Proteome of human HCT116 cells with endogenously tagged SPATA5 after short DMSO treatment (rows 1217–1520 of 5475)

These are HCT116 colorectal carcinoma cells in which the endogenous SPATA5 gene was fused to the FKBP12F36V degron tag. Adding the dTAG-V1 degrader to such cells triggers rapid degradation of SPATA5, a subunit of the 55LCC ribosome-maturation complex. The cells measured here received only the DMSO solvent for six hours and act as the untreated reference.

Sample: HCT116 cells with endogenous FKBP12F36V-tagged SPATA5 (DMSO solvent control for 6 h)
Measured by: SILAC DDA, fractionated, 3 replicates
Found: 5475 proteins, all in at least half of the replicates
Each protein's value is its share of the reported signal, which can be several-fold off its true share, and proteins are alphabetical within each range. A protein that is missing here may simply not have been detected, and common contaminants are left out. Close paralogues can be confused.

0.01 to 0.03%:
AARSD1 (Alanyl-tRNA editing protein Aarsd1) [Q9BTE6]; ABCD3 (ATP-binding cassette sub-family D member 3) [P28288]; ABCF1 (ATP-binding cassette sub-family F member 1) [Q8NE71]; ABCF3 (ATP-binding cassette sub-family F member 3) [Q9NUQ8]; ABHD14B (Putative protein-lysine deacylase ABHD14B) [Q96IU4]; ACOT13 (Acyl-coenzyme A thioesterase 13) [Q9NPJ3]; ACP1 (Low molecular weight phosphotyrosine protein phosphatase) [P24666]; ACSF3 (Malonate--CoA ligase ACSF3, mitochondrial) [Q4G176]; ACTR1A (Alpha-centractin) [P61163]; ACTR8 (Actin-related protein 8) [Q9H981]; AGK (Acylglycerol kinase, mitochondrial) [Q53H12]; AHCTF1 (Protein ELYS) [Q8WYP5]; AHSA1 (Activator of 90 kDa heat shock protein ATPase homolog 1) [O95433]; ALDOC (Fructose-bisphosphate aldolase C) [P09972]; AP3S1 (AP-3 complex subunit sigma-1) [Q92572]; ARFIP1 (Arfaptin-1) [P53367]; ARHGAP1 (Rho GTPase-activating protein 1) [Q07960]; ARMT1 (Damage-control phosphatase ARMT1) [Q9H993].
ATP11A (Phospholipid-transporting ATPase IH) [P98196]; ATP2B1 (Plasma membrane calcium-transporting ATPase 1) [P20020]; ATP5IF1 (ATPase inhibitor, mitochondrial) [Q9UII2]; ATP5MG (ATP synthase F(0) complex subunit g, mitochondrial) [O75964]; BAG3 (BAG family molecular chaperone regulator 3) [O95817]; BCL2L13 (Bcl-2-like protein 13) [Q9BXK5]; BLMH (Bleomycin hydrolase) [Q13867]; BPNT1 (3'(2'),5'-bisphosphate nucleotidase 1) [O95861]; BRD2 (Bromodomain-containing protein 2) [P25440]; BTF3 (Transcription factor BTF3) [P20290]; BUB3 (Mitotic checkpoint protein BUB3) [O43684]; BYSL (Bystin) [Q13895]; C11orf98 (Uncharacterized protein C11orf98) [E9PRG8]; CARM1 (Histone-arginine methyltransferase CARM1) [Q86X55]; CBX5 (Chromobox protein homolog 5) [P45973]; CCDC51 (Mitochondrial potassium channel) [Q96ER9]; CCDC9B (Coiled-coil domain-containing protein 9B) [Q6ZUT6]; CD2AP (CD2-associated protein) [Q9Y5K6].
CDC73 (Parafibromin) [Q6P1J9]; CDH3 (Cadherin-3) [P22223]; CENPV (Centromere protein V) [Q7Z7K6]; CHERP (Calcium homeostasis endoplasmic reticulum protein) [Q8IWX8]; CHP1 (Calcineurin B homologous protein 1) [Q99653]; CISD2 (CDGSH iron-sulfur domain-containing protein 2) [Q8N5K1]; CLIC3 (Chloride intracellular channel protein 3) [O95833]; CLIC4 (Chloride intracellular channel protein 4) [Q9Y696]; CLPP (ATP-dependent Clp protease proteolytic subunit, mitochondrial) [Q16740]; CLPTM1 (Putative lipid scramblase CLPTM1) [O96005]; CNN2 (Calponin-2) [Q99439]; CNOT1 (CCR4-NOT transcription complex subunit 1) [A5YKK6]; CNPY2 (Protein canopy homolog 2) [Q9Y2B0]; COASY (Bifunctional coenzyme A synthase) [Q13057]; COPS3 (COP9 signalosome complex subunit 3) [Q9UNS2]; COPS6 (COP9 signalosome complex subunit 6) [Q7L5N1]; COPZ1 (Coatomer subunit zeta-1) [P61923]; COX6B1 (Cytochrome c oxidase subunit 6B1) [P14854].
COX7C (Cytochrome c oxidase subunit 7C, mitochondrial) [P15954]; CRNKL1 (Crooked neck-like protein 1) [Q9BZJ0]; CSDE1 (Cold shock domain-containing protein E1) [O75534]; CSNK2A2 (Casein kinase II subunit alpha') [P19784]; CTNNA2 (Catenin alpha-2) [P26232]; CUL1 (Cullin-1) [Q13616]; CUL3 (Cullin-3) [Q13618]; CUL4B (Cullin-4B) [Q13620]; CUTA (Protein CutA) [O60888]; DCXR (L-xylulose reductase) [Q7Z4W1]; DDB2 (DNA damage-binding protein 2) [Q92466]; DDX19A (ATP-dependent RNA helicase DDX19A) [Q9NUU7]; DDX52 (Probable ATP-dependent RNA helicase DDX52) [Q9Y2R4]; DDX56 (Probable ATP-dependent RNA helicase DDX56) [Q9NY93]; DECR1 (2,4-dienoyl-CoA reductase [(3E)-enoyl-CoA-producing], mitochondrial) [Q16698]; DLG1 (Disks large homolog 1) [Q12959]; DNAAF5 (Dynein axonemal assembly factor 5) [Q86Y56]; DNAJA3 (DnaJ homolog subfamily A member 3, mitochondrial) [Q96EY1].
DNAJC7 (DnaJ homolog subfamily C member 7) [Q99615]; DNMT1 (DNA (cytosine-5)-methyltransferase 1) [P26358]; DNTTIP2 (Deoxynucleotidyltransferase terminal-interacting protein 2) [Q5QJE6]; DUT (Deoxyuridine 5'-triphosphate nucleotidohydrolase, mitochondrial) [P33316]; ECHDC1 (Ethylmalonyl-CoA decarboxylase) [Q9NTX5]; EDF1 (Endothelial differentiation-related factor 1) [O60869]; EEF1E1 (Eukaryotic translation elongation factor 1 epsilon-1) [O43324]; EFHD2 (EF-hand domain-containing protein D2) [Q96C19]; EIF2AK2 (Interferon-induced, double-stranded RNA-activated protein kinase) [P19525]; EIF3D (Eukaryotic translation initiation factor 3 subunit D) [O15371]; EIF3K (Eukaryotic translation initiation factor 3 subunit K) [Q9UBQ5]; EML4 (Echinoderm microtubule-associated protein-like 4) [Q9HC35]; ENOPH1 (Enolase-phosphatase E1) [Q9UHY7]; EPHX1 (Epoxide hydrolase 1) [P07099]; EPS15L1 (Epidermal growth factor receptor substrate 15-like 1) [Q9UBC2]; ERLIN2 (Erlin-2) [O94905]; ESF1 (ESF1 homolog) [Q9H501]; ESRP1 (Epithelial splicing regulatory protein 1) [Q6NXG1].
EVPL (Envoplakin) [Q92817]; EXOSC4 (Exosome complex component RRP41) [Q9NPD3]; F11R (Junctional adhesion molecule A) [Q9Y624]; FAM120A (Constitutive coactivator of PPAR-gamma-like protein 1) [Q9NZB2]; FAM50A (Protein FAM50A) [Q14320]; FAM98B (Protein FAM98B) [Q52LJ0]; FBLL1 (RNA 2'-O-methyltransferase FBLL1) [A6NHQ2]; FECH (Ferrochelatase, mitochondrial) [P22830]; FHL2 (Four and a half LIM domains protein 2) [Q14192]; FKBP1A (Peptidyl-prolyl cis-trans isomerase FKBP1A) [P62942]; FKBP2 (Peptidyl-prolyl cis-trans isomerase FKBP2) [P26885]; FLII (Protein flightless-1 homolog) [Q13045]; GALE (UDP-glucose 4-epimerase) [Q14376]; GAR1 (H/ACA ribonucleoprotein complex subunit 1) [Q9NY12]; GBF1 (Golgi-specific brefeldin A-resistance guanine nucleotide exchange factor 1) [Q92538]; GDI1 (Rab GDP dissociation inhibitor alpha) [P31150]; GFM1 (Elongation factor G, mitochondrial) [Q96RP9]; GIPC1 (PDZ domain-containing protein GIPC1) [O14908].
GLRX3 (Glutaredoxin-3) [O76003]; GLRX5 (Glutaredoxin-related protein 5, mitochondrial) [Q86SX6]; GNG12 (Guanine nucleotide-binding protein G(I)/G(S)/G(O) subunit gamma-12) [Q9UBI6]; GNL1 (Guanine nucleotide-binding protein-like 1) [P36915]; GNPDA1 (Glucosamine-6-phosphate deaminase 1) [P46926]; GRB2 (Growth factor receptor-bound protein 2) [P62993]; GRSF1 (G-rich sequence factor 1) [Q12849]; GSTK1 (Glutathione S-transferase kappa 1) [Q9Y2Q3]; GTF2F1 (General transcription factor IIF subunit 1) [P35269]; HADH (Hydroxyacyl-coenzyme A dehydrogenase, mitochondrial) [Q16836]; HAT1 (Histone acetyltransferase type B catalytic subunit) [O14929]; HDAC1 (Histone deacetylase 1) [Q13547]; HDGFL2 (Hepatoma-derived growth factor-related protein 2) [Q7Z4V5]; HIBADH (3-hydroxyisobutyrate dehydrogenase, mitochondrial) [P31937]; HMGB3 (High mobility group protein B3) [O15347]; HSDL2 (Hydroxysteroid dehydrogenase-like protein 2) [Q6YN16]; HSPA4L (Heat shock 70 kDa protein 4L) [O95757]; HYPK (Huntingtin-interacting protein K) [Q9NX55].
IDI1 (Isopentenyl-diphosphate Delta-isomerase 1) [Q13907]; IK (Protein Red) [Q13123]; ILKAP (Integrin-linked kinase-associated serine/threonine phosphatase 2C) [Q9H0C8]; ISOC1 (Isochorismatase domain-containing protein 1) [Q96CN7]; KLC1 (Kinesin light chain 1) [Q07866]; KPNA6 (Importin subunit alpha-7) [O60684]; KRI1 (Protein KRI1 homolog) [Q8N9T8]; LAD1 (Ladinin-1) [O00515]; LAMTOR1 (Ragulator complex protein LAMTOR1) [Q6IAA8]; LRPAP1 (Alpha-2-macroglobulin receptor-associated protein) [P30533]; LRRFIP1 (Leucine-rich repeat flightless-interacting protein 1) [Q32MZ4]; LSG1 (Large subunit GTPase 1 homolog) [Q9H089]; LSM3 (U6 snRNA-associated Sm-like protein LSm3) [P62310]; LSM8 (U6 snRNA-associated Sm-like protein LSm8) [O95777]; LYPLA2 (Acyl-protein thioesterase 2) [O95372]; MAPK1 (Mitogen-activated protein kinase 1) [P28482]; MARCKS (Myristoylated alanine-rich C-kinase substrate) [P29966]; MBNL1 (Muscleblind-like protein 1) [Q9NR56].
MCAT (Malonyl-CoA-acyl carrier protein transacylase, mitochondrial) [Q8IVS2]; ME1 (NADP-dependent malic enzyme) [P48163]; MIPEP (Mitochondrial intermediate peptidase) [Q99797]; MIX23 (Protein MIX23) [Q4VC31]; MOGS (Mannosyl-oligosaccharide glucosidase) [Q13724]; MPHOSPH10 (U3 small nucleolar ribonucleoprotein protein MPP10) [O00566]; MRPL1 (Large ribosomal subunit protein uL1m) [Q9BYD6]; MRPL11 (Large ribosomal subunit protein uL11m) [Q9Y3B7]; MRPL16 (Large ribosomal subunit protein uL16m) [Q9NX20]; MRPL19 (Large ribosomal subunit protein bL19m) [P49406]; MRPL37 (Large ribosomal subunit protein mL37) [Q9BZE1]; MRPL38 (Large ribosomal subunit protein mL38) [Q96DV4]; MRPL39 (Large ribosomal subunit protein mL39) [Q9NYK5]; MRPL46 (Large ribosomal subunit protein mL46) [Q9H2W6]; MRPS25 (Small ribosomal subunit protein mS25) [P82663]; MRPS34 (Small ribosomal subunit protein mS34) [P82930]; MRPS7 (Small ribosomal subunit protein uS7m) [Q9Y2R9]; MRRF (Ribosome-recycling factor, mitochondrial) [Q96E11].
MVD (Diphosphomevalonate decarboxylase) [P53602]; MYCBP (c-Myc-binding protein) [Q99417]; NAA10 (N-alpha-acetyltransferase 10) [P41227]; NAA25 (N-alpha-acetyltransferase 25, NatB auxiliary subunit) [Q14CX7]; NAE1 (NEDD8-activating enzyme E1 regulatory subunit) [Q13564]; NANS (N-acetylneuraminate-9-phosphate synthase) [Q9NR45]; NAPRT (Nicotinate phosphoribosyltransferase) [Q6XQN6]; NAXE (NAD(P)H-hydrate epimerase) [Q8NCW5]; NCBP1 (Nuclear cap-binding protein subunit 1) [Q09161]; NCLN (BOS complex subunit NCLN) [Q969V3]; NDUFA10 (NADH dehydrogenase [ubiquinone] 1 alpha subcomplex subunit 10, mitochondrial) [O95299]; NDUFA12 (NADH dehydrogenase [ubiquinone] 1 alpha subcomplex subunit 12) [Q9UI09]; NDUFA4 (Cytochrome c oxidase subunit NDUFA4) [O00483]; NELFA (Negative elongation factor A) [Q9H3P2]; NELFB (Negative elongation factor B) [Q8WX92]; NFKB2 (Nuclear factor NF-kappa-B p100 subunit) [Q00653]; NGDN (Neuroguidin) [Q8NEJ9]; NIN (Ninein) [Q8N4C6].
NKRF (NF-kappa-B-repressing factor) [O15226]; NMT1 (Glycylpeptide N-tetradecanoyltransferase 1) [P30419]; NOB1 (RNA-binding protein NOB1) [Q9ULX3]; NOC4L (Nucleolar complex protein 4 homolog) [Q9BVI4]; NOL10 (Nucleolar protein 10) [Q9BSC4]; NOP53 (Ribosome biogenesis protein NOP53) [Q9NZM5]; NOSIP (Nitric oxide synthase-interacting protein) [Q9Y314]; NPM3 (Nucleoplasmin-3) [O75607]; NSA2 (Ribosome biogenesis protein NSA2 homolog) [O95478]; NUCB1 (Nucleobindin-1) [Q02818]; NUP107 (Nuclear pore complex protein Nup107) [P57740]; NUP153 (Nuclear pore complex protein Nup153) [P49790]; NUP205 (Nuclear pore complex protein Nup205) [Q92621]; NUP210 (Nuclear pore membrane glycoprotein 210) [Q8TEM1]; NUP62 (Nuclear pore glycoprotein p62) [P37198]; OGA (Protein O-GlcNAcase) [O60502]; P4HA1 (Prolyl 4-hydroxylase subunit alpha-1) [P13674]; PCNP (PEST proteolytic signal-containing nuclear protein) [Q8WW12].
PDCD10 (Programmed cell death protein 10) [Q9BUL8]; PDE12 (2',5'-phosphodiesterase 12) [Q6L8Q7]; PDHX (Pyruvate dehydrogenase protein X component, mitochondrial) [O00330]; PFDN1 (Prefoldin subunit 1) [O60925]; PFDN6 (Prefoldin subunit 6) [O15212]; PGM2 (Phosphopentomutase) [Q96G03]; PGM3 (Phosphoacetylglucosamine mutase) [O95394]; PGRMC2 (Membrane-associated progesterone receptor component 2) [O15173]; PHPT1 (14 kDa phosphohistidine phosphatase) [Q9NRX4]; PITPNB (Phosphatidylinositol transfer protein beta isoform) [P48739]; PKP2 (Plakophilin-2) [Q99959]; PLXNB2 (Plexin-B2) [O15031]; PNPT1 (Polyribonucleotide nucleotidyltransferase 1, mitochondrial) [Q8TCS8]; POLR2A (DNA-directed RNA polymerase II subunit RPB1) [P24928]; POMP (Proteasome maturation protein) [Q9Y244]; POP1 (Ribonucleases P/MRP protein subunit POP1) [Q99575]; PPFIBP1 (Liprin-beta-1) [Q86W92]; PPP1R7 (Protein phosphatase 1 regulatory subunit 7) [Q15435].
PPP1R9B (Neurabin-2) [Q96SB3]; PPP2CA/PPP2CB (Serine/threonine-protein phosphatase 2A catalytic subunit alpha isoform) [P67775]; PPP5C (Serine/threonine-protein phosphatase 5) [P53041]; PRPF4 (U4/U6 small nuclear ribonucleoprotein Prp4) [O43172]; PSMD14 (26S proteasome non-ATPase regulatory subunit 14) [O00487]; PTCD1 (Pentatricopeptide repeat-containing protein 1, mitochondrial) [O75127]; PTPN11 (Tyrosine-protein phosphatase non-receptor type 11) [Q06124]; PTRH2 (Peptidyl-tRNA hydrolase 2, mitochondrial) [Q9Y3E5]; PURA (Transcriptional activator protein Pur-alpha) [Q00577]; PUS7 (Pseudouridylate synthase 7 homolog) [Q96PZ0]; PYCR2 (Pyrroline-5-carboxylate reductase 2) [Q96C36]; RAB14 (Ras-related protein Rab-14) [P61106]; RAP1GDS1 (Rap1 GTPase-GDP dissociation stimulator 1) [P52306]; RAVER1 (Ribonucleoprotein PTB-binding 1) [Q8IY67]; RBBP6 (E3 ubiquitin-protein ligase RBBP6) [Q7Z6E9]; RBM12B (RNA-binding protein 12B) [Q8IXT5]; RBM17 (Splicing factor 45) [Q96I25]; RDH13 (Retinol dehydrogenase 13) [Q8NBN7].
RIDA (2-iminobutanoate/2-iminopropanoate deaminase) [P52758]; RNMT (mRNA cap guanine-N(7) methyltransferase) [O43148]; RPL36A (Large ribosomal subunit protein eL42) [P83881]; RPL7L1 (Ribosomal protein uL30-like) [Q6DKI1]; RPRD1A (Regulation of nuclear pre-mRNA domain-containing protein 1A) [Q96P16]; RPRD1B (Regulation of nuclear pre-mRNA domain-containing protein 1B) [Q9NQG5]; RPS29 (Small ribosomal subunit protein uS14) [P62273]; SAE1 (SUMO-activating enzyme subunit 1) [Q9UBE0]; SAMM50 (Sorting and assembly machinery component 50 homolog) [Q9Y512]; SAP18 (Histone deacetylase complex subunit SAP18) [O00422]; SCO1 (Protein SCO1 homolog, mitochondrial) [O75880]; SEC22B (Vesicle-trafficking protein SEC22b) [O75396]; SEC61A1/SEC61A2 (Protein transport protein Sec61 subunit alpha isoform 1) [P61619]; SF3A2 (Splicing factor 3A subunit 2) [Q15428]; SLC12A2 (Solute carrier family 12 member 2) [P55011]; SLC25A11 (Mitochondrial 2-oxoglutarate/malate carrier protein) [Q02978]; SLC25A22 (Mitochondrial glutamate carrier 1) [Q9H936]; SMCHD1 (Structural maintenance of chromosomes flexible hinge domain-containing protein 1) [A6NHR9].
SMS (Spermine synthase) [P52788]; SMU1 (WD40 repeat-containing protein SMU1) [Q2TAY7]; SNW1 (SNW domain-containing protein 1) [Q13573]; SPCS2 (Signal peptidase complex subunit 2) [Q15005]; SRM (Spermidine synthase) [P19623]; SRP54 (Signal recognition particle subunit SRP54) [P61011]; SRP72 (Signal recognition particle subunit SRP72) [O76094]; SRPRB (Signal recognition particle receptor subunit beta) [Q9Y5M8]; SRSF11 (Serine/arginine-rich splicing factor 11) [Q05519]; SSR1 (Translocon-associated protein subunit alpha) [P43307]; STK24 (Serine/threonine-protein kinase 24) [Q9Y6E0]; STT3A (Dolichyl-diphosphooligosaccharide--protein glycosyltransferase subunit STT3A) [P46977]; STXBP2 (Syntaxin-binding protein 2) [Q15833]; SUCLA2 (Succinate--CoA ligase [ADP-forming] subunit beta, mitochondrial) [Q9P2R7]; SULT1A4/SULT1A3 (Sulfotransferase 1A4) [P0DMN0]; SUMO1 (Small ubiquitin-related modifier 1) [P63165]; SUN1 (SUN domain-containing protein 1) [O94901]; SUPT5H (Transcription elongation factor SPT5) [O00267].
SURF4 (Surfeit locus protein 4) [O15260]; TAGLN2 (Transgelin-2) [P37802]; TBCD (Tubulin-specific chaperone D) [Q9BTW9]; TIMM13 (Mitochondrial import inner membrane translocase subunit Tim13) [Q9Y5L4]; TIMM50 (Mitochondrial import inner membrane translocase subunit TIM50) [Q3ZCQ8]; TIMM8A (Mitochondrial import inner membrane translocase subunit Tim8 A) [O60220]; TMEM43 (Transmembrane protein 43) [Q9BTV4]; TNPO3 (Transportin-3) [Q9Y5L0]; TOR1AIP1 (Torsin-1A-interacting protein 1) [Q5JTV8]; TRIM4 (E3 ubiquitin-protein ligase TRIM4) [Q9C037]; TSFM (Elongation factor Ts, mitochondrial) [P43897]; TSG101 (Tumor susceptibility gene 101 protein) [Q99816]; TSR1 (Pre-rRNA-processing protein TSR1 homolog) [Q2NL82]; TST (Thiosulfate sulfurtransferase) [Q16762]; TWF1 (Twinfilin-1) [Q12792]; TXNDC12 (Thioredoxin domain-containing protein 12) [O95881]; UBA2 (SUMO-activating enzyme subunit 2) [Q9UBT2]; UBA3 (NEDD8-activating enzyme E1 catalytic subunit) [Q8TBC4].
UCHL5 (Ubiquitin carboxyl-terminal hydrolase isozyme L5) [Q9Y5K5]; UHRF1 (E3 ubiquitin-protein ligase UHRF1) [Q96T88]; USP14 (Ubiquitin carboxyl-terminal hydrolase 14) [P54578]; VAPB (Vesicle-associated membrane protein-associated protein B/C) [O95292]; VPS26A (Vacuolar protein sorting-associated protein 26A) [O75436]; VPS29 (Vacuolar protein sorting-associated protein 29) [Q9UBQ0]; VPS4A (Vacuolar protein sorting-associated protein 4A) [Q9UN37]; VPS4B (Vacuolar protein sorting-associated protein 4B) [O75351]; WDR12 (Ribosome biogenesis protein WDR12) [Q9GZL7]; WDR3 (WD repeat-containing protein 3) [Q9UNX4]; WDR46 (WD repeat-containing protein 46) [O15213]; YARS2 (Tyrosine--tRNA ligase, mitochondrial) [Q9Y2Z4]; YLPM1 (YLP motif-containing protein 1) [P49750]; YME1L1 (ATP-dependent zinc metalloprotease YME1L1) [Q96TA2]; ZNF622 (Cytoplasmic 60S subunit biogenesis factor ZNF622) [Q969S3]; ZYX (Zyxin) [Q15942].